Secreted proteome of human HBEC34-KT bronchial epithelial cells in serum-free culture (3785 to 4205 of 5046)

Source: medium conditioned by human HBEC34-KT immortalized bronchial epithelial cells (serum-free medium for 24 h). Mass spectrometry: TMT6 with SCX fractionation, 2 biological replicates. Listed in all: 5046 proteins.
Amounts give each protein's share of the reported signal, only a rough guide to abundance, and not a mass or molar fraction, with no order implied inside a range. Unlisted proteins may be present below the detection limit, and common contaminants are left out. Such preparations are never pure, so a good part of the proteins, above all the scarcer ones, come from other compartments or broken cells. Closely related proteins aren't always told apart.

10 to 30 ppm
symbol	protein_name
ABCB7	Iron-sulfur clusters transporter ABCB7, mitochondrial
ABCC1	Multidrug resistance-associated protein 1
ABCC4	ATP-binding cassette sub-family C member 4
ABL1	Tyrosine-protein kinase ABL1
ACTR1B	Beta-centractin
ADGRL3	Adhesion G protein-coupled receptor L3
AFF4	AF4/FMR2 family member 4
AGR2	Anterior gradient protein 2 homolog
AK6	Adenylate kinase isoenzyme 6
AKT1	RAC-alpha serine/threonine-protein kinase
AMER2	APC membrane recruitment protein 2
AMZ2	Archaemetzincin-2
ANK1	Ankyrin-1
ANKRD11	Ankyrin repeat domain-containing protein 11
ANP32E	Acidic leucine-rich nuclear phosphoprotein 32 family member E
ARAF	Serine/threonine-protein kinase A-Raf
ARB2A	Cotranscriptional regulator ARB2A
ARF5	ADP-ribosylation factor 5
ARFIP2	Arfaptin-2
ARHGAP12	Rho GTPase-activating protein 12
ARHGEF16	Rho guanine nucleotide exchange factor 16
ATCAY	Caytaxin
ATG5	Autophagy protein 5
ATL1	Atlastin-1
ATM	Serine-protein kinase ATM
ATP5ME	ATP synthase F(0) complex subunit e, mitochondrial
ATP6V0A2	V-type proton ATPase 116 kDa subunit a 2
ATP8A2	Phospholipid-transporting ATPase IB
ATPAF1	ATP synthase mitochondrial F1 complex assembly factor 1
AUP1	Lipid droplet-regulating VLDL assembly factor AUP1
B4GALT3	Beta-1,4-galactosyltransferase 3
BABAM2	BRISC and BRCA1-A complex member 2
BCAR1	Breast cancer anti-estrogen resistance protein 1
BCKDHA	2-oxoisovalerate dehydrogenase subunit alpha, mitochondrial
BCKDHB	2-oxoisovalerate dehydrogenase subunit beta, mitochondrial
BCL2	Apoptosis regulator Bcl-2
BCR	Breakpoint cluster region protein
BDH2	Dehydrogenase/reductase SDR family member 6
BLM	RecQ-like DNA helicase BLM
BMP2KL	Putative BMP-2-inducible kinase-like protein
BYSL	Bystin
C1orf52	UPF0690 protein C1orf52
C1QBP	Complement component 1 Q subcomponent-binding protein, mitochondrial
CACTIN	Splicing factor Cactin
CADM4	Cell adhesion molecule 4
CAMKV	CaM kinase-like vesicle-associated protein
CASC3	Protein CASC3
CBR3	Carbonyl reductase [NADPH] 3
CCN3	CCN family member 3
CCNK	Cyclin-K
CDH11	Cadherin-11
CDK7	Cyclin-dependent kinase 7
CDKN2AIPNL	CDKN2AIP N-terminal-like protein
CELF2	CUGBP Elav-like family member 2
CENPE	Centromere-associated protein E
CEP41	Centrosomal protein of 41 kDa
CEP55	Centrosomal protein of 55 kDa
CHD1	Chromodomain-helicase-DNA-binding protein 1
CLEC16A	Protein CLEC16A
CLEC3B	Tetranectin
CLPX	ATP-dependent clpX-like chaperone, mitochondrial
COA7	Cytochrome c oxidase assembly factor 7
COG2	Conserved oligomeric Golgi complex subunit 2
COL14A1	Collagen alpha-1(XIV) chain
COL4A6	Collagen alpha-6(IV) chain
COL5A1	Collagen alpha-1(V) chain
COQ9	Ubiquinone biosynthesis protein COQ9, mitochondrial
CPLX2	Complexin-2
CPM	Carboxypeptidase M
CRBN	Protein cereblon
CRTC1	CREB-regulated transcription coactivator 1
CSNK1D	Casein kinase I isoform delta
CTCF	Transcriptional repressor CTCF
CTU1	Cytoplasmic tRNA 2-thiolation protein 1
CWC15	Spliceosome-associated protein CWC15 homolog
CXADR	Coxsackievirus and adenovirus receptor
CYB5B	Cytochrome b5 type B
CYC1	Cytochrome c1, heme protein, mitochondrial
CYP51A1	Lanosterol 14-alpha demethylase
DCTPP1	dCTP pyrophosphatase 1
DCUN1D5	DCN1-like protein 5
DECR1	2,4-dienoyl-CoA reductase [(3E)-enoyl-CoA-producing], mitochondrial
DHRS4	Dehydrogenase/reductase SDR family member 4
DMAP1	DNA methyltransferase 1-associated protein 1
DNAJC17	DnaJ homolog subfamily C member 17
DNPH1	5-hydroxymethyl-dUMP N-hydrolase
DOCK4	Dedicator of cytokinesis protein 4
DPCD	Protein DPCD
DPP8	Dipeptidyl peptidase 8
DUSP23	Dual specificity protein phosphatase 23
DYM	Dymeclin
EARS2	Nondiscriminating glutamyl-tRNA synthetase EARS2, mitochondrial
ECE1	Endothelin-converting enzyme 1
EDC3	Enhancer of mRNA-decapping protein 3
EHBP1L1	EH domain-binding protein 1-like protein 1
EIF1	Eukaryotic translation initiation factor 1
EMC2	ER membrane protein complex subunit 2
ENTPD6	Ectonucleoside triphosphate diphosphohydrolase 6
EPB41L5	Band 4.1-like protein 5
EPHA7	Ephrin type-A receptor 7
EPM2AIP1	EPM2A-interacting protein 1
EPN2	Epsin-2
ERBB2	Receptor tyrosine-protein kinase erbB-2
ERBIN	Erbin
ESYT2	Extended synaptotagmin-2
ETFDH	Electron transfer flavoprotein-ubiquinone oxidoreductase, mitochondrial
EVL	Ena/VASP-like protein
EXOC6B	Exocyst complex component 6B
EXOSC4	Exosome complex component RRP41
FABP3	Fatty acid-binding protein, heart
FAM117B	Protein FAM117B
FAM120B	Constitutive coactivator of peroxisome proliferator-activated receptor gamma
FAM162A	Protein FAM162A
FAM234B	Protein FAM234B
FBXO22	F-box only protein 22
FKBP8	Peptidyl-prolyl cis-trans isomerase FKBP8
FLJ22184	F5H1R7_HUMAN Protein FLJ22184
FNTB	Protein farnesyltransferase subunit beta
FOCAD	Focadhesin
GAK	Cyclin-G-associated kinase
GALM	Galactose mutarotase
GAMT	Guanidinoacetate N-methyltransferase
GAN	Gigaxonin
GAR1	H/ACA ribonucleoprotein complex subunit 1
GCFC2	Intron Large complex component GCFC2
GET4	Golgi to ER traffic protein 4 homolog
GFER	FAD-linked sulfhydryl oxidase ALR
GHITM	Growth hormone-inducible transmembrane protein
GIT2	ARF GTPase-activating protein GIT2
GNPDA2	Glucosamine-6-phosphate deaminase 2
GOLGA5	Golgin subfamily A member 5
GOLPH3	Golgi phosphoprotein 3
GOLPH3L	Golgi phosphoprotein 3-like
GPATCH11	G patch domain-containing protein 11
GPD1L	Glycerol-3-phosphate dehydrogenase 1-like protein
GSTK1	Glutathione S-transferase kappa 1
GTF2B	Transcription initiation factor IIB
HAUS5	HAUS augmin-like complex subunit 5
HAUS8	HAUS augmin-like complex subunit 8
HCCS	Holocytochrome c-type synthase
HDAC6	Protein deacetylase HDAC6
HEATR1	HEAT repeat-containing protein 1
HGF	Hepatocyte growth factor
HMCN1	Hemicentin-1
HSPBAP1	HSPB1-associated protein 1
IKBIP	Inhibitor of nuclear factor kappa-B kinase-interacting protein
ILK	Scaffold protein ILK
IMPACT	Protein IMPACT
IMPG2	Interphotoreceptor matrix proteoglycan 2
INCENP	Inner centromere protein
INSM1	Insulinoma-associated protein 1
INTS13	Integrator complex subunit 13
IQGAP2	Ras GTPase-activating-like protein IQGAP2
ITFG2	KICSTOR complex protein ITFG2
ITGA4	Integrin alpha-4
KAT8	Histone acetyltransferase KAT8
KBTBD11	Kelch repeat and BTB domain-containing protein 11
KCTD3	BTB/POZ domain-containing protein KCTD3
KDM2A	Lysine-specific demethylase 2A
KHDRBS3	KH domain-containing, RNA-binding, signal transduction-associated protein 3
KIAA0319L	Dyslexia-associated protein KIAA0319-like protein
KIAA1671	Uncharacterized protein KIAA1671
KIF15	Kinesin-like protein KIF15
KIF20A	Kinesin-like protein KIF20A
KLHDC2	Kelch domain-containing protein 2
KRR1	KRR1 small subunit processome component homolog
LARGE2	Xylosyl- and glucuronyltransferase LARGE2
LDB3	LIM domain-binding protein 3
LEMD3	Inner nuclear membrane protein Man1
LOX	Protein-lysine 6-oxidase
LRATD2	Protein LRATD2
LRRC1	Leucine-rich repeat-containing protein 1
LSM2	U6 snRNA-associated Sm-like protein LSm2
MACROD2	ADP-ribose glycohydrolase MACROD2
MAD1L1	Mitotic spindle assembly checkpoint protein MAD1
MAEA	E3 ubiquitin-protein transferase MAEA
MAGT1	Dolichyl-diphosphooligosaccharide--protein glycosyltransferase subunit MAGT1
MAOA	Amine oxidase [flavin-containing] A
MAP1LC3B2	Microtubule-associated protein 1 light chain 3 beta 2
MAP7	Ensconsin
MAPKAP1	Target of rapamycin complex 2 subunit MAPKAP1
MAPKAPK3	MAP kinase-activated protein kinase 3
MAST4	Microtubule-associated serine/threonine-protein kinase 4
MB21D2	Nucleotidyltransferase MB21D2
MED14	Mediator of RNA polymerase II transcription subunit 14
METTL13	eEF1A lysine and N-terminal methyltransferase
METTL2B	tRNA N(3)-cytidine methyltransferase METTL2B
MEX3D	RNA-binding protein MEX3D
MGME1	Mitochondrial genome maintenance exonuclease 1
MIB1	E3 ubiquitin-protein ligase MIB1
MICB	MHC class I polypeptide-related sequence B
MLF2	Myeloid leukemia factor 2
MLH1	DNA mismatch repair protein Mlh1
MLLT1	Protein ENL
MLST8	Target of rapamycin complex subunit LST8
MMP16	Matrix metalloproteinase-16
MMS19	MMS19 nucleotide excision repair protein homolog
MOB2	MOB kinase activator 2
MORC2	ATPase MORC2
MRPL13	Large ribosomal subunit protein uL13m
MRPL16	Large ribosomal subunit protein uL16m
MRPL17	Large ribosomal subunit protein bL17m
MRPL37	Large ribosomal subunit protein mL37
MRPL42	Large ribosomal subunit protein mL42
MRPL47	Large ribosomal subunit protein uL29m
MRPS23	Small ribosomal subunit protein mS23
MRPS25	Small ribosomal subunit protein mS25
MRPS6	Small ribosomal subunit protein bS6m
MRPS7	Small ribosomal subunit protein uS7m
MSI1	RNA-binding protein Musashi homolog 1
MSRA	Mitochondrial peptide methionine sulfoxide reductase
MTFR1L	Mitochondrial fission regulator 1-like
MTMR2	Phosphatidylinositol-3,5-bisphosphate 3-phosphatase MTMR2
MTR	Methionine synthase
MVK	Mevalonate kinase
MXRA7	Matrix-remodeling-associated protein 7
MYO1C	Unconventional myosin-Ic
NAA35	N-alpha-acetyltransferase 35, NatC auxiliary subunit
NANP	N-acylneuraminate-9-phosphatase
NCEH1	Neutral cholesterol ester hydrolase 1
NCOR1	Nuclear receptor corepressor 1
NDC1	Nucleoporin NDC1
NDRG2	Protein NDRG2
NDUFA12	NADH dehydrogenase [ubiquinone] 1 alpha subcomplex subunit 12
NDUFA6	NADH dehydrogenase [ubiquinone] 1 alpha subcomplex subunit 6
NDUFA9	NADH dehydrogenase [ubiquinone] 1 alpha subcomplex subunit 9, mitochondrial
NDUFAB1	Acyl carrier protein, mitochondrial
NDUFB4	NADH dehydrogenase [ubiquinone] 1 beta subcomplex subunit 4
NDUFB8	NADH dehydrogenase [ubiquinone] 1 beta subcomplex subunit 8, mitochondrial
NDUFS4	NADH dehydrogenase [ubiquinone] iron-sulfur protein 4, mitochondrial
NDUFV2	NADH dehydrogenase [ubiquinone] flavoprotein 2, mitochondrial
NEDD4	E3 ubiquitin-protein ligase NEDD4
NF1	Neurofibromin
NFIA	Nuclear factor 1 A-type
NFIC	Nuclear factor 1 C-type
NFIX	Nuclear factor 1 X-type
NFS1	Cysteine desulfurase
NICOL1	NELL2-interacting cell ontogeny regulator 1
NMT2	Glycylpeptide N-tetradecanoyltransferase 2
NOL6	Nucleolar protein 6
NOL7	U3 small nucleolar RNA-associated protein NOL7
NOL8	Nucleolar protein 8
NOM1	Nucleolar MIF4G domain-containing protein 1
NOVA2	RNA-binding protein Nova-2
NRXN2	Neurexin-2
NSD2	Histone-lysine N-methyltransferase NSD2
NUBP1	Cytosolic Fe-S cluster assembly factor NUBP1
NUDT2	Bis(5'-nucleosyl)-tetraphosphatase [asymmetrical]
NUP62	Nuclear pore glycoprotein p62
ORC5	Origin recognition complex subunit 5
OSGEP	tRNA N6-adenosine threonylcarbamoyltransferase
OXA1L	Mitochondrial inner membrane protein OXA1L
PACS1	Phosphofurin acidic cluster sorting protein 1
PALM	Paralemmin-1
PCCB	Propionyl-CoA carboxylase beta chain, mitochondrial
PCLO	Protein piccolo
PCYT1B	Choline-phosphate cytidylyltransferase B
PDCL	Phosducin-like protein
PDE6D	Retinal rod rhodopsin-sensitive cGMP 3',5'-cyclic phosphodiesterase subunit delta
PDGFD	Platelet-derived growth factor D
PEX5	Peroxisomal targeting signal 1 receptor
PIAS2	E3 SUMO-protein ligase PIAS2
PIGT	GPI-anchor transamidase component PIGT
PIK3R1	Phosphatidylinositol 3-kinase regulatory subunit alpha
PIP4K2C	Phosphatidylinositol 5-phosphate 4-kinase type-2 gamma
PLXNA3	Plexin-A3
PLXNC1	Plexin-C1
PLXND1	Plexin-D1
PNISR	Arginine/serine-rich protein PNISR
PNO1	RNA-binding protein PNO1
POLB	DNA polymerase beta
POLE2	DNA polymerase epsilon subunit 2
POLR2I	DNA-directed RNA polymerase II subunit RPB9
PPP1R3E	Protein phosphatase 1 regulatory subunit 3E
PPP1R9A	Neurabin-1
PRCC	Proline-rich protein PRCC
PRKRIP1	PRKR-interacting protein 1
PRMT7	Protein arginine N-methyltransferase 7
PRPF39	Pre-mRNA-processing factor 39
PRUNE2	Protein prune homolog 2
PSMG3	Proteasome assembly chaperone 3
PTCD1	Pentatricopeptide repeat-containing protein 1, mitochondrial
PTCD3	Small ribosomal subunit protein mS39
PTGR2	Prostaglandin reductase 2
PTP4A1	Protein tyrosine phosphatase type IVA 1
PTS	6-pyruvoyl tetrahydrobiopterin synthase
PUM2	Pumilio homolog 2
PWP2	Periodic tryptophan protein 2 homolog
PYCR3	Pyrroline-5-carboxylate reductase 3
RAB11FIP1	Rab11 family-interacting protein 1
RAB30	Ras-related protein Rab-30
RABIF	Guanine nucleotide exchange factor MSS4
RAC3	Ras-related C3 botulinum toxin substrate 3
RALGAPA1	Ral GTPase-activating protein subunit alpha-1
RANBP6	Ran-binding protein 6
RBM12B	RNA-binding protein 12B
RBSN	Rabenosyn-5
RCAN1	Calcipressin-1
RERE	Arginine-glutamic acid dipeptide repeats protein
RFTN1	Raftlin
RGN	Regucalcin
RHOT2	Mitochondrial Rho GTPase 2
RIDA	2-iminobutanoate/2-iminopropanoate deaminase
RIMOC1	RAB7A-interacting MON1-CCZ1 complex subunit 1
RIOX1	Ribosomal oxygenase 1
RNF2	E3 ubiquitin-protein ligase RING2
RPF2	Ribosome production factor 2 homolog
RPL7L1	Ribosomal protein uL30-like
RPS27L	Ribosomal protein eS27-like
RRAGB	Ras-related GTP-binding protein B
RRAS2	Ras-related protein R-Ras2
RRP1	Ribosomal RNA processing protein 1 homolog A
RRP15	RRP15-like protein
RSBN1L	Lysine-specific demethylase RSBN1L
RSRC1	Serine/Arginine-related protein 53
RSU1	Ras suppressor protein 1
RWDD1	RWD domain-containing protein 1
RXYLT1	Ribitol-5-phosphate xylosyltransferase 1
SAMD1	Sterile alpha motif domain-containing protein 1
SAP130	Histone deacetylase complex subunit SAP130
SAP30	Histone deacetylase complex subunit SAP30
SBNO1	Protein strawberry notch homolog 1
SCAI	Protein SCAI
SCLY	Selenocysteine lyase
SEC62	Translocation protein SEC62
SELENOH	Selenoprotein H
SEZ6L2	Seizure 6-like protein 2
SF3B4	Splicing factor 3B subunit 4
SFSWAP	Splicing factor, suppressor of white-apricot homolog
SH3GL2	Endophilin-A1
SH3PXD2A	SH3 and PX domain-containing protein 2A
SIPA1L1	Signal-induced proliferation-associated 1-like protein 1
SIRT1	NAD-dependent protein deacetylase sirtuin-1
SLAIN2	SLAIN motif-containing protein 2
SLC16A3	Monocarboxylate transporter 4
SLC20A2	Sodium-dependent phosphate transporter 2
SLC38A1	Sodium-coupled neutral amino acid symporter 1
SLC4A7	Sodium bicarbonate cotransporter 3
SMG1	Serine/threonine-protein kinase SMG1
SMNDC1	Survival of motor neuron-related-splicing factor 30
SMOC2	SPARC-related modular calcium-binding protein 2
SMPD1	Sphingomyelin phosphodiesterase
SMYD3	Histone-lysine N-methyltransferase SMYD3
SNAP23	Synaptosomal-associated protein 23
SNAP91	Clathrin coat assembly protein AP180
SNCG	Gamma-synuclein
SNRPC	U1 small nuclear ribonucleoprotein C
SNRPD1	Small nuclear ribonucleoprotein Sm D1
SNRPGP15	Putative small nuclear ribonucleoprotein G-like protein 15
SOS1	Son of sevenless homolog 1
SOX1	Transcription factor SOX-1
SP1	Transcription factor Sp1
SPAG1	Sperm-associated antigen 1
SPC24	Kinetochore protein Spc24
SPINT2	Kunitz-type protease inhibitor 2
SPTB	Spectrin beta chain, erythrocytic
SPTLC1	Serine palmitoyltransferase 1
SRFBP1	Serum response factor-binding protein 1
SRSF12	Serine/arginine-rich splicing factor 12
SRSF8	Serine/arginine-rich splicing factor 8
SSR4	Translocon-associated protein subunit delta
ST18	Suppression of tumorigenicity 18 protein
STARD10	START domain-containing protein 10
STK4	Serine/threonine-protein kinase 4
STX2	Syntaxin-2
STX4	Syntaxin-4
SUPV3L1	ATP-dependent RNA helicase SUPV3L1, mitochondrial
SUZ12	Polycomb protein SUZ12
TBC1D17	TBC1 domain family member 17
TBP	TATA-box-binding protein
TDP1	Tyrosyl-DNA phosphodiesterase 1
TDRKH	Tudor and KH domain-containing protein
TECPR1	Tectonin beta-propeller repeat-containing protein 1
TEX10	Testis-expressed protein 10
TFF3	Trefoil factor 3
TIMELESS	Protein timeless homolog
TJAP1	Tight junction-associated protein 1
TLE1	Transducin-like enhancer protein 1
TLK1	Serine/threonine-protein kinase tousled-like 1
TMCO1	Calcium load-activated calcium channel
TMEM30A	Cell cycle control protein 50A
TMEM43	Transmembrane protein 43
TMSB4X	Thymosin beta-4
TMX4	Thioredoxin-related transmembrane protein 4
TP53BP2	Apoptosis-stimulating of p53 protein 2
TP53RK	EKC/KEOPS complex subunit TP53RK
TRA2A	Transformer-2 protein homolog alpha
TRAPPC8	Trafficking protein particle complex subunit 8
TRIP13	Pachytene checkpoint protein 2 homolog
TRMT2A	tRNA (uracil-5-)-methyltransferase homolog A
TSC22D2	TSC22 domain family protein 2
TSPYL1	Testis-specific Y-encoded-like protein 1
TUBA3E	Tubulin alpha-3E chain
UAP1L1	UDP-N-acetylhexosamine pyrophosphorylase-like protein 1
UBE2E3	Ubiquitin-conjugating enzyme E2 E3
URI1	Unconventional prefoldin RPB5 interactor 1
UTP11	Probable U3 small nucleolar RNA-associated protein 11
VPS11	Vacuolar protein sorting-associated protein 11 homolog
VPS37B	Vacuolar protein sorting-associated protein 37B
VPS50	Syndetin
VPS51	Vacuolar protein sorting-associated protein 51 homolog
VWA8	von Willebrand factor A domain-containing protein 8
WASH2P	WAS protein family homolog 2
WASHC5	WASH complex subunit 5
WDR11	WD repeat-containing protein 11
WDR37	WD repeat-containing protein 37
WDR45	WD repeat domain phosphoinositide-interacting protein 4
WDR46	WD repeat-containing protein 46
WDR7	WD repeat-containing protein 7
WIPF2	WAS/WASL-interacting protein family member 2
WNT11	Protein Wnt-11
XYLB	Xylulose kinase
YME1L1	ATP-dependent zinc metalloprotease YME1L1
YRDC	Threonylcarbamoyl-AMP synthase
ZBTB8OS	Protein archease
ZCCHC3	Zinc finger CCHC domain-containing protein 3
ZFP91	E3 ubiquitin-protein ligase ZFP91
ZHX2	Zinc fingers and homeoboxes protein 2
ZNF428	Zinc finger protein 428
ZNF512	Zinc finger protein 512
ZNF598	E3 ubiquitin-protein ligase ZNF598